# Gamma-glutamylaminecyclotransferase (Ggact), Mus musculus

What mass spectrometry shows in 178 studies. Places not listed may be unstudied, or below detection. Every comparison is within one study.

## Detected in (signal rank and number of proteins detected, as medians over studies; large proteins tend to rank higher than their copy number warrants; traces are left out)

- Paneth cells — no. 1400 of 4600 (1 study)
- Paneth cells (Mus musculus with Salmonella enterica) — no. 1400 of 4600 (1 study)
- oocytes and preimplantation embryos — no. 1100 of 2600 (1 study)
- small intestine — no. 1800 of 6900 (1 study)
- MIN6 cells — no. 1400 of 3000 (1 study)
- liver — no. 2000 of 5200 (63 studies, middle half 1500 to 2400)
- primary hepatocytes — no. 2000 of 4900 (2 studies, 1600 to 2500)
- hypothalamus — no. 2500 of 6300 (5 studies, 1500 to 4600)
- astrocytes — no. 2600 of 6800 (2 studies, 1800 to 3500)
- lens fiber cells — no. 1600 of 2400 (1 study)
- intestine — no. 2900 of 8000 (1 study)
- stomach — no. 2900 of 7700 (1 study)
- kidney tubules — no. 2700 of 6600 (1 study)
- quadriceps muscle — no. 2200 of 4200 (2 studies, 1700 to 2700)
- cecum — no. 2200 of 4200 (1 study)
- pancreatic epithelial cells — no. 2500 of 5400 (1 study)
- pancreatic islets — no. 3000 of 7200 (4 studies, 2300 to 3900)
- kidney — no. 2600 of 5200 (15 studies, middle half 1900 to 2900)
- Hoxb8-derived macrophages — no. 2300 of 4300 (1 study)
- epididymal white adipose tissue — no. 3000 of 6700 (2 studies, 1500 to 4500)
- cortex — no. 3000 of 6700 (1 study)
- heart — no. 2600 of 4900 (2 studies, 1900 to 3200)
- intestinal organoids — no. 2400 of 4400 (2 studies, 1700 to 3200)
- gastrocnemius muscle — no. 2600 of 4700 (2 studies, 2300 to 2800)
- glomerulus — no. 3200 of 7400 (2 studies, 3000 to 3500)
- spleen T cells — no. 2200 of 3300 (1 study)
- small cell lung cancer cells — no. 2900 of 5700 (1 study)
- BV-2 cells — no. 3400 of 8100 (1 study)
- sciatic nerve — no. 2800 of 5500 (2 studies, 1800 to 3800)
- late 2-cell embryo — no. 2800 of 5200 (2 studies, 2500 to 3000)
- pancreas — no. 3300 of 7400 (2 studies, 3100 to 3600)
- CD8+ T cells — no. 3500 of 7100 (4 studies, 2200 to 5400)
- colon — no. 3900 of 8800 (3 studies, 3500 to 5100)
- nucleus accumbens — no. 3100 of 5400 (1 study)
- brain — no. 3600 of 6800 (8 studies, middle half 3100 to 4000)
- CD4+ T cells — no. 3400 of 6100 (5 studies, 1400 to 4600)
- embryonic fibroblasts — no. 3900 of 7700 (5 studies, 2800 to 5000)
- MII oocytes — no. 3300 of 5200 (2 studies, 3100 to 3500)
- IMG microglial cells — no. 4100 of 8100 (1 study)
- brain endothelial cells — no. 3600 of 6400 (2 studies, 3300 to 3900)
- iKras PDAC cells — no. 3300 of 5100 (1 study)
- hippocampal neurons — no. 4100 of 8000 (1 study)
- intestinal epithelial cells — no. 3900 of 7300 (1 study)
- cultured microglia — no. 4000 of 7000 (1 study)
- Hepa 1-6 cells — no. 4200 of 7800 (1 study)
- cerebellum — no. 3700 of 6000 (3 studies, 1700 to 3800)
- hippocampus — no. 4000 of 6700 (9 studies, middle half 3300 to 4500)
- skeletal muscle — no. 4200 of 6600 (2 studies, 3000 to 5400)
- hepatocytes — no. 4200 of 6600 (3 studies, 1400 to 4500)
- cerebral cortex — no. 4300 of 6800 (1 study)
- microglia — no. 4100 of 6200 (3 studies, 3500 to 6000)
- cytotoxic T cells — no. 4200 of 6600 (1 study)
- lung — no. 4700 of 7900 (5 studies, 3900 to 5800)
- embryonic stem cells — no. 4500 of 7200 (1 study)
- ovary — no. 4700 of 7900 (1 study)
- round spermatids — no. 4500 of 7000 (1 study)
- spermatocytes — no. 4700 of 7000 (1 study)
- spleen — no. 5100 of 8500 (4 studies, 4500 to 5800)
- thymus — no. 5000 of 8000 (1 study)
- pancreatic cancer cells — no. 4800 of 7100 (1 study)
- spermatogonia — no. 4900 of 7300 (1 study)
- spinal cord stem cell cultures — no. 5100 of 7700 (1 study)
- hepatoma cells — no. 5400 of 8600 (1 study)
- testis — no. 5800 of 9500 (2 studies, 5400 to 6200)

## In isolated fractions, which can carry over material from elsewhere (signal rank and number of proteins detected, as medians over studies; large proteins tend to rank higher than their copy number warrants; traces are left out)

- MIN6 cells, culture medium — no. 230 of 1100 (1 study)
- kidney, nuclear extract — no. 1800 of 7200 (1 study)

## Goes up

- secreted proteins in concentrated culture supernatant of mouse 9091 pancreatic cancer cells; trametinib plus nintedanib (7 days) vs untreated: 2.1x (n=3)
- primary B cells from mouse lymph nodes; MYCi361 vs untreated, both activated: 2.2x (n=3)
- brain of C57BL/6J mice; 4 weeks vs 1 week of age: 3.3x (n=9)
- C2C12 mouse myoblast cells; Zbed6 knockout vs wild type: 1.7x
- mouse embryonic fibroblasts and early iPSC colonies during reprogramming with Yamanaka factors; day 3 vs day 0 of reprogramming, wild-type: quantified only in WT day 3 (n=3)
- immortalized mouse embryonic fibroblasts; Clpp knockout vs control, both with non-targeting siRNA: quantified only in CLPP KO (n=3)
- mouse EPP2 pancreatic cancer cells with doxycycline-induced Cas9; Elp3 knockout vs control, both DMSO: 1.7x (n=5)
- hearts of adult C57BL/6J mice; Alpk3 W1538X mutant (control AAV9) vs wild type: 1.8x (n=5)
- mini-gut organoids grown from mouse Lgr5+ intestinal stem cells in Matrigel; differentiated enterocyte-like state (Wnt inhibition with IWP-2) vs crypt-like state (Wnt stimulation with CHIR99021): 2.6x (n=3)
- mini-gut organoids grown in Matrigel from mouse Lgr5+ intestinal stem cells; differentiated (Wnt inhibition, IWP-2) vs crypt-like (Wnt stimulation, CHIR99021): 2.6x (n=3)
- kidney of C57BL/6J mice; 4 weeks vs 1 week of age: 2.3x (n=10)
- liver of mice fed a choline-deficient, L-amino acid-defined, high-fat diet; Cideb ASO vs control ASO, both on CDAHFD: 2x (n=6)
- cytoplasmic fraction of livers from 3-month-old C57BL/6 mice; p62 S351A knock-in vs p62 wild type, both with hepatocyte Atg7 knockout: 2.2x
- cytoplasmic fraction of livers from 3-month-old C57BL/6 mice; p62 T352A knock-in vs p62 wild type, both with hepatocyte Atg7 knockout: 2.6x
- distant normal liver tissue of mice with hepatocellular carcinoma; HCC recurrence vs no recurrence: 4.5x (n=7)
- SILAC heavy-labelled mouse MIN6 insulinoma cells; lean-mouse adipocyte EVs (ultracentrifugation) vs vehicle: 1.8x (n=4)
- oocytes isolated from mouse ovaries; postnatal day 15 vs day 10: 1.6x (n=6)

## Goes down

- primary B cells from mouse lymph nodes, activated in culture; LPS + IL-4 stimulation vs naive: 3.4x (n=3)
- primary B cells from mouse lymph nodes; activated vs naive: 3.8x (n=3)
- B cells purified from lymph nodes of adult C57BL/6 mice; anti-IgM + anti-CD40 + IL-4 (40 h) vs naive: 1.5x (n=3)
- primary CD4+ T cells from mice transduced with an empty vector; CD3/CD28 activation for 24 h vs non-stimulated, empty vector: 1.6x (n=4)
- primary CD4+ T cells from mice transduced with an empty vector; CD3/CD28 activation for 48 h vs non-stimulated, empty vector: 1.7x (n=4)
- CD8+ T cells from wild-type mice; CD3/CD28 stimulation for 48 h vs not stimulated, Foxk1 knockout: 1.7x (n=4)
- EpCAM+ colonic epithelial cells sorted from distal colon of C57BL/6 mice; wild-type C. rodentium-attached cells (6 dpi) vs uninfected: 3.6x (n=3)
- EpCAM+ colonic epithelial cells sorted from distal colon of C57BL/6 mice; CRM12 C. rodentium-attached cells (6 dpi) vs uninfected: 3.3x (n=3)
- EpCAM+ colonic epithelial cells sorted from distal colon of C57BL/6 mice; C. rodentium-attached vs non-attached cells, CRM12 infection at 6 dpi: 1.6x (n=3)
- L3-5 dorsal root ganglia of 12-week-old male mice; spared nerve injury vs sham, 14 days after surgery: 1.7x (n=5)
- mouse embryonic fibroblasts and early iPSC colonies during reprogramming with Yamanaka factors; CYLD-deficient vs wild-type, day 3 of reprogramming: quantified only in WT day 3 (n=3)
- immortalized mouse embryonic fibroblasts; Lonp1 siRNA knockdown vs non-targeting siRNA, both in Clpp knockout cells: quantified only in CLPP KO (n=3)
- mouse embryonic stem cell-derived gastruloids; 48 h vs 0 h: quantified only in 0 h (n=3)
- mouse embryonic stem cell-derived gastruloids; 96 h vs 0 h: quantified only in 0 h (n=3)
- mouse embryonic stem cell-derived gastruloids; 120 h vs 0 h: quantified only in 0 h (n=3)
- intestinal epithelial cells isolated from the colon of mice; wild-type Citrobacter rodentium infection vs uninfected: 1.7x (n=2)
- kidney of adult mice; unilateral ureteral obstruction vs sham operation: 2.5x (n=5)
- liver of mice; CDAHFD vs regular chow: 1.5x (n=6)
- liver of male C57BL/6 mice; CCl4 vs olive oil control: 1.4x (n=3)
- liver of aged male C57BL/6J mice; polypharmacy vs untreated control: 1.5x (n=8)
- cytoplasmic fraction of livers from 3-month-old C57BL/6 mice; hepatocyte-specific Atg7 knockout vs control: 2.7x
- oocytes isolated from mouse ovaries; postnatal day 5 vs day 2: 1.9x (n=6)

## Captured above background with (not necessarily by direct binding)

- biotin-phenol proximity-labeled streptavidin pull-downs from AAV-infected primary mouse cortical neurons; APEX2-CDK3 proximity labeling vs control AAV: quantified only in APEX2-CDK3 (n=3)

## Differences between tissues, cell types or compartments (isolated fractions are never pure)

- Mus musculus nuclear extract; kidney vs liver, ZT4: 3.8x higher (n=3)
- Mus musculus nuclear extract; kidney vs liver, ZT7: 3.2x higher (n=3)
- hepatocytes sorted by CD73 and E-cadherin from mouse liver; lobule layer 8 vs lobule layer 1: 1.6x higher (n=5)
- Mus musculus; liver vs brain: 1.4x higher (n=2)
- Mus musculus nuclear extract; lung vs liver, ZT10: 6.4x lower (n=3)